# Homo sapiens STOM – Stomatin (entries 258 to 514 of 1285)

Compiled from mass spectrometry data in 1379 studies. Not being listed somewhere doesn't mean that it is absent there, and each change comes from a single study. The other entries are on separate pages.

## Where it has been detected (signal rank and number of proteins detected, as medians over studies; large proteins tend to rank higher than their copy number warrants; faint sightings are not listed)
  ovarian carcinoma	#730 of 4400 (1 study)
  epidermis	#520 of 2200 (2 studies, 410 to 640)
  temporal cortex	#770 of 4800 (2 studies, 640 to 900)
  umbilical artery	#250 of 500 (1 study)
  breast	#530 of 2300 (6 studies, 380 to 1000)
  peripheral nerve	#240 of 450 (1 study)
  giant cell tumor of bone cells	#960 of 7000 (1 study)
  PLB-985 cells	#880 of 5900 (1 study)
  urothelial cells	#990 of 7500 (1 study)
  brain	#770 of 4500 (4 studies, 320 to 1600)
  SW1710 cells	#580 of 2500 (1 study)
  cervical squamous cell carcinoma cells	#920 of 6300 (1 study)
  internal thoracic artery endothelial cells	#640 of 3000 (1 study)
  A1847 cells	#780 of 4400 (1 study)
  A-498 cells	#860 of 5300 (2 studies, 590 to 1100)
  urothelial cells (Homo sapiens with BK polyomavirus)	#1000 of 7500 (1 study)
  H1944 cells	#610 of 2700 (1 study)
  HFF-1 cells (Homo sapiens with Monkeypox virus)	#650 of 3000 (1 study)
  synovial membrane	#990 of 7000 (1 study)
  decidua	#520 of 1900 (1 study)
  HGEK-16 gingival keratinocytes	#660 of 3100 (1 study)
  N/TERT keratinocytes	#820 of 4700 (1 study)
  urine	#470 of 1500 (9 studies, middle half 410 to 600)
  fibroblasts (Homo sapiens with Murine respirovirus)	#1000 of 7300 (1 study)
  Huh-7 Lunet cells	#630 of 2700 (1 study)
  pericytes (Homo sapiens with Human immunodeficiency virus 1 with Severe acute respiratory syndrome coronavirus 2)	#980 of 6500 (1 study)
  CA1 region of hippocampus	#890 of 5300 (1 study)
  adrenal gland	#970 of 6300 (3 studies, 510 to 1100)
  HMEC-1 cells	#710 of 3300 (1 study)
  BE(2)-C cells	#1100 of 7400 (1 study)
  kidney cortex	#840 of 4600 (2 studies, 770 to 900)
  dermis	#620 of 2500 (2 studies, 470 to 760)
  tumor	#970 of 6200 (1 study)
  ovary	#740 of 3600 (2 studies, 690 to 790)
  gingiva	#470 of 1400 (1 study)
  SK-MEL-2 cells	#1000 of 6600 (1 study)
  HL-60 cells	#850 of 4600 (6 studies, 310 to 1600)
  adipose-derived stem cells	#700 of 3100 (1 study)
  leukemic stem/progenitor cells	#1100 of 7800 (1 study)
  cerebral arteries	#260 of 430 (1 study)
  MelJuSo cells	#900 of 5000 (2 studies, 750 to 1000)
  gastric tumor tissue immune cells	#510 of 1600 (1 study)
  skin fibroblasts	#810 of 4100 (9 studies, middle half 320 to 1200)
  mobilized peripheral blood CD34+ cells	#1200 of 8300 (1 study)
  HFFF-TERT fibroblasts (Homo sapiens with Vaccinia virus)	#1100 of 6900 (2 studies, 950 to 1200)
  fibroblasts	#960 of 5700 (6 studies, 180 to 2700)
  keratinocytes	#800 of 4000 (5 studies, 140 to 1600)
  glioblastoma cells	#890 of 4800 (6 studies, 240 to 2500)
  oral squamous cell carcinoma	#870 of 4600 (1 study)
  RCC4 cells	#1000 of 6300 (1 study)
  A375 cells	#990 of 5900 (12 studies, middle half 890 to 1300)
  kidney tubular epithelial cells	#1200 of 9200 (1 study)
  bone marrow mesenchymal progenitor cells	#760 of 3500 (1 study)
  92-1 cells	#710 of 2900 (1 study)
  A549-hACE2 cells	#1100 of 6700 (1 study)
  vestibular schwannoma	#300 of 530 (1 study)
  A549 cells	#1000 of 6300 (27 studies, middle half 500 to 1400)
  Huh7 cells (Homo sapiens with Poliovirus)	#560 of 1800 (1 study)
  white matter	#730 of 3100 (4 studies, 480 to 1900)
  saliva	#370 of 770 (7 studies, 280 to 500)
  OVCAR-8 cells	#1000 of 6000 (3 studies, 1000 to 1300)
  middle temporal gyrus	#750 of 3200 (1 study)
  gastric tumor tissue	#520 of 1500 (1 study)
  A549 cells (Homo sapiens with Influenza A virus)	#1100 of 7100 (4 studies, 940 to 1500)
  NCI-H1975 cells	#990 of 5500 (2 studies, 520 to 1500)
  MCF10A cells	#790 of 3400 (11 studies, middle half 370 to 1100)
  meibomian gland carcinoma cells	#830 of 3800 (1 study)
  monocytes (Homo sapiens with Zika virus)	#720 of 2800 (1 study)
  A549 cells (Homo sapiens with Simian adenovirus Y25 with Severe acute respiratory syndrome coronavirus 2)	#1100 of 6400 (1 study)
  ML-2 cells	#1100 of 5800 (1 study)
  pleura	#1000 of 5500 (1 study)
  pericytes (Homo sapiens with Severe acute respiratory syndrome coronavirus 2)	#1100 of 6500 (1 study)
  HFF cells infected with parasites (Toxoplasma gondii with Homo sapiens)	#880 of 4000 (1 study)
  skin organoid epidermis	#1200 of 7100 (1 study)
  astrocytes (Homo sapiens with Human immunodeficiency virus 1 with Severe acute respiratory syndrome coronavirus 2)	#1000 of 5600 (1 study)
  iPSC-derived endothelial cells	#1200 of 6700 (1 study)
  OV231 cells	#1200 of 7200 (1 study)
  arterial media	#370 of 670 (1 study)
  right ventricle myocardium	#730 of 2600 (1 study)
  intracranial artery	#290 of 420 (1 study)
  Purkinje cells	#840 of 3400 (1 study)
  Huh7 cells (Homo sapiens with Zika virus)	#610 of 1800 (1 study)
  entorhinal cortex	#1000 of 4800 (1 study)
  coronary artery endothelial cells	#900 of 3900 (4 studies, 510 to 1600)
  nasal epithelium ALI culture	#950 of 4300 (1 study)
  ovarian tumor	#1200 of 7300 (3 studies, 1000 to 1500)
  N/TERT-1 keratinocytes	#1200 of 6900 (1 study)
  bronchial epithelial cells (Homo sapiens with Severe acute respiratory syndrome-related coronavirus)	#1100 of 5400 (1 study)
  AC16 cells	#1200 of 6500 (2 studies, 1100 to 1300)
  nasal epithelium ALI culture (Homo sapiens with Severe acute respiratory syndrome coronavirus 2)	#960 of 4300 (1 study)
  kidney tubules	#1000 of 5000 (1 study)
  colon mucosa	#900 of 3700 (4 studies, 620 to 1100)
  SCaBER cells	#1100 of 5400 (1 study)
  A549 cells (Homo sapiens with Influenza B virus)	#1100 of 5300 (1 study)
  sensorimotor cortex	#840 of 3200 (1 study)
  bronchoalveolar lavage fluid (Homo sapiens with Severe acute respiratory syndrome coronavirus 2)	#400 of 720 (1 study)
  RD cells	#1300 of 7700 (2 studies, 930 to 1700)
  Burkitt lymphoma tumor	#1000 of 4900 (1 study)
  sural nerve	#460 of 920 (1 study)
  sperm	#960 of 4000 (7 studies, 310 to 2200)
  podocytes	#780 of 2700 (2 studies, 740 to 820)
  CD4+ CAR-T cells	#1100 of 5100 (1 study)
  THP-1 cells	#1000 of 4400 (17 studies, middle half 800 to 1500)
  menstrual blood-derived mesenchymal stem cells	#540 of 1300 (1 study)
  HFFF-TERT fibroblasts	#1300 of 6900 (2 studies, 1200 to 1300)
  distal colon	#600 of 1600 (1 study)
  proximal colon	#600 of 1600 (1 study)
  A549-hACE2 cells (Homo sapiens with Severe acute respiratory syndrome coronavirus 2)	#1300 of 6700 (1 study)
  substantia nigra	#1100 of 4800 (3 studies, 910 to 2300)
  AML blasts	#1200 of 5800 (2 studies, 540 to 1800)
  left atrium	#1100 of 5300 (1 study)
  midbrain organoids	#1200 of 6300 (1 study)
  right atrium	#1100 of 5200 (2 studies, 1100 to 1200)
  HFFF-TERT fibroblasts (Homo sapiens with Human betaherpesvirus 5)	#1300 of 7000 (2 studies, 880 to 1700)
  tear fluid	#770 of 2400 (5 studies, 340 to 890)
  CD4+CCR6+ T cells	#1100 of 5000 (1 study)
  feces	#390 of 610 (1 study)
  amniotic fluid cells	#670 of 1800 (3 studies, 620 to 1300)
  NT2-D1 cells	#1100 of 4800 (1 study)
  left ventricle	#1100 of 5000 (5 studies, 650 to 1500)
  tonsil	#970 of 3600 (2 studies, 920 to 1000)
  oral squamous cell carcinoma tissue	#670 of 1700 (1 study)
  cerebral cortex	#1200 of 5500 (5 studies, 630 to 1700)
  pancreatic tumor stroma	#710 of 1900 (1 study)
  nasal mucosa	#800 of 2400 (2 studies, 420 to 1200)
  bone marrow stromal cells	#870 of 2800 (2 studies, 640 to 1100)
  SiHa cells (Homo sapiens with Human papillomavirus type 16)	#1000 of 3900 (1 study)
  mesangial cells	#1400 of 6800 (1 study)
  intestine	#800 of 2400 (2 studies, 720 to 870)
  acute myeloid leukemia cells	#1100 of 4300 (1 study)
  astrocytes (Homo sapiens with Severe acute respiratory syndrome coronavirus 2)	#1200 of 5600 (1 study)
  blood plasma	#510 of 920 (4 studies, 230 to 640)
  OMM2.5 cells	#970 of 3400 (1 study)
  monocytes	#910 of 2900 (4 studies, 250 to 1500)
  glioblastoma tumor	#950 of 3100 (1 study)
  Huh1 cells	#1300 of 5900 (2 studies, 1200 to 1400)
  SNU-387 cells	#1300 of 6300 (2 studies, 930 to 1800)
  medulloblastoma	#1500 of 7700 (2 studies, 510 to 2500)
  kidney	#940 of 3100 (8 studies, middle half 790 to 1100)
  UPMD2 cells	#950 of 3200 (1 study)
  HFFF-TERT fibroblasts (Homo sapiens with human cytomegalovirus)	#1300 of 5800 (1 study)
  bronchial epithelial cells (Homo sapiens with Severe acute respiratory syndrome coronavirus 2)	#1200 of 5400 (1 study)
  epidermis of skin equivalent	#1000 of 3700 (1 study)
  ECRF24 cells	#1000 of 3300 (1 study)
  pancreatic islets	#1200 of 4700 (3 studies, 940 to 1500)
  duodenum	#630 of 1300 (2 studies, 450 to 820)
  U1 cells (Homo sapiens with Human immunodeficiency virus 1)	#1400 of 6400 (1 study)
  right atrial appendage	#1100 of 3900 (1 study)
  22Rv1 cells	#1200 of 5100 (5 studies, 980 to 1300)
  SKM-1 cells	#1400 of 6000 (1 study)
  gastric cancer cell lines	#1500 of 7500 (1 study)
  activated CD4+ T cells	#1000 of 3400 (1 study)
  high-grade glioma	#1000 of 3500 (2 studies, 630 to 1400)
  left ventricle myocardium	#930 of 2700 (2 studies, 920 to 940)
  colorectal adenoma	#1300 of 5200 (2 studies, 970 to 1600)
  blastocyst	#1400 of 5800 (1 study)
  NB4 cells	#1300 of 4900 (2 studies, 1200 to 1300)
  prefrontal cortex	#1700 of 8500 (1 study)
  heart	#940 of 2800 (5 studies, 730 to 1100)
  MV4-11 cells	#1400 of 6300 (6 studies, 610 to 2900)
  muscle-tendon tissue	#980 of 3000 (1 study)
  MEL202 R625G-DEG cells	#1600 of 7900 (1 study)
  H441 cells	#1600 of 7600 (3 studies, 450 to 1800)
  cultured cancer cells	#1600 of 8300 (1 study)
  BT12 cells	#880 of 2400 (1 study)
  meningioma	#730 of 1600 (2 studies, 520 to 940)
  pancreatic stroma	#830 of 2000 (1 study)
  HepG2 cells	#1400 of 6200 (19 studies, middle half 630 to 1900)
  terminal ileum	#730 of 1500 (1 study)
  intrahepatic cholangiocarcinoma cell lines	#960 of 2700 (1 study)
  jejunal mucosa	#1500 of 6400 (1 study)
  H1299 cells	#1600 of 7300 (3 studies, 820 to 2000)
  OKF6/TERT1 cells	#1200 of 4100 (1 study)
  pluripotent stem cells	#1400 of 5600 (1 study)
  carotid artery	#870 of 2200 (1 study)
  chorionic villi	#640 of 1100 (2 studies, 500 to 770)
  soleus muscle	#1300 of 4700 (2 studies, 770 to 1800)
  hippocampus	#1200 of 4200 (3 studies, 860 to 1700)
  iPSC-derived astrocytes (Homo sapiens with JC polyomavirus)	#1700 of 7600 (1 study)
  U937 cells	#1400 of 5400 (6 studies, 500 to 3000)
  293T cells (Homo sapiens with Severe acute respiratory syndrome coronavirus 2)	#1700 of 7600 (1 study)
  bone marrow leukemic blasts	#890 of 2200 (1 study)
  LPS141 cells	#1600 of 6600 (1 study)
  H4 neuroglioma cells	#1100 of 3500 (1 study)
  pancreas	#1200 of 3600 (6 studies, 1100 to 1500)
  dermal microvascular endothelial cells	#1600 of 6700 (2 studies, 410 to 2800)
  GP2d cells	#1500 of 6200 (1 study)
  endometrial stromal cells	#690 of 1300 (1 study)
  NCI-H838 cells	#1100 of 3100 (1 study)
  MKN45 cells	#960 of 2400 (1 study)
  urinary bladder	#770 of 1600 (1 study)
  QBI-293 cells	#1600 of 7000 (1 study)
  liver microtissues	#710 of 1300 (1 study)
  pancreatic tumor epithelium	#1100 of 3200 (1 study)
  KMS-34 cells	#1300 of 4700 (1 study)
  A549 cells (Homo sapiens with Severe acute respiratory syndrome coronavirus 2)	#1300 of 4100 (4 studies, 700 to 1900)
  BJ-5ta cells	#1600 of 6400 (1 study)
  inner annulus fibrosus	#630 of 970 (1 study)
  skeletal muscle fibers	#900 of 2000 (5 studies, 630 to 2200)
  urothelial tumor cells	#1200 of 3700 (1 study)
  Mono-Mac-6 cells	#1600 of 6000 (1 study)
  DKFZ-BT66 cells	#1500 of 5700 (1 study)
  U251 cells	#1500 of 5400 (3 studies, 900 to 3900)
  ileum	#1200 of 3500 (1 study)
  embryonic stem cells	#1700 of 7100 (4 studies, 1300 to 3800)
  Panc-1 cells	#1700 of 6600 (5 studies, 790 to 2700)
  metastatic tumor	#930 of 2100 (1 study)
  BPH1 cells	#820 of 1600 (1 study)
  prostate cancer cells	#1900 of 8400 (2 studies, 1000 to 2800)
  H460 cells	#1700 of 6500 (1 study)
  ReN-derived astrocytes	#1000 of 2300 (1 study)
  myotubes	#1000 of 2500 (1 study)
  Caki-1 cells	#1000 of 2300 (2 studies, 350 to 1600)
  KBM-7 cells	#1800 of 7500 (1 study)
  iPSC-derived cardiomyocytes	#1600 of 6000 (5 studies, 1200 to 3800)
  circulating osteoprogenitor cells	#1100 of 2900 (1 study)
  PL-21 cells	#1600 of 5700 (1 study)
  293T cells	#1500 of 5400 (2 studies, 1500 to 1600)
  iPSC-derived astrocytes	#1700 of 6900 (3 studies, 940 to 2000)
  naive pluripotent stem cells	#1400 of 4300 (1 study)
  ChiPS4 cells	#1300 of 3900 (1 study)
  prostate	#1100 of 2500 (3 studies, 1100 to 2000)
  cerebellum	#1300 of 3700 (5 studies, 490 to 1800)
  HPNE cells	#1500 of 4900 (1 study)
  testis	#1600 of 5700 (1 study)
  K562 cells	#1700 of 6500 (18 studies, middle half 1100 to 2800)
  2-cell embryo	#1700 of 6100 (1 study)
  seminal vesicle	#920 of 1800 (1 study)
  HD-MB03 cells	#1400 of 4300 (2 studies, 1400 to 1500)
  urothelial tumoroids	#1300 of 3800 (1 study)
  exocrine pancreas parenchyma	#1100 of 2500 (1 study)
  Caco-2 cells	#1600 of 5200 (5 studies, 71 to 3100)
  placenta	#990 of 2000 (2 studies, 400 to 1600)
  MCF-7 cells	#1600 of 5200 (26 studies, middle half 1200 to 2200)
  bone marrow plasma cells	#1500 of 4400 (2 studies, 1300 to 1700)
  SK-MEL-147 cells	#2000 of 8000 (1 study)
  pheochromocytoma cells	#1400 of 3600 (1 study)
  THP-1 macrophages	#1600 of 4900 (7 studies, 440 to 3500)
  A673 cells	#1700 of 5900 (2 studies, 1100 to 2400)
  CD8+ T cells	#1000 of 2100 (3 studies, 700 to 1100)
  HAP1 cells	#1900 of 7100 (10 studies, middle half 1600 to 2400)
  HCCLM3 cells	#1700 of 5800 (1 study)
  stem cell-derived cerebral organoids	#1700 of 5600 (1 study)
  skeletal muscle	#1100 of 2400 (13 studies, middle half 840 to 1300)
  kidney tubulointerstitium	#1900 of 6800 (1 study)
  MUTZ-3 cells	#1500 of 4200 (1 study)
  NCI-H1568 cells	#1900 of 7200 (1 study)
  choroid plexus organoids	#1800 of 6300 (1 study)
  MM6 cells	#1800 of 5900 (1 study)
  MOLM-13 cells	#1800 of 5800 (3 studies, 450 to 2100)
  1321N1 cells	#2400 of 11000 (1 study)
  451Lu cells	#1500 of 4000 (1 study)
  KM12SM cells	#1900 of 6700 (1 study)
  dentate gyrus	#1600 of 4900 (1 study)
  H4 cells	#1700 of 5100 (1 study)
  exocrine pancreas	#1800 of 5800 (2 studies, 1100 to 2500)
  SK-N-BE(2) cells	#1900 of 6600 (2 studies, 1400 to 2400)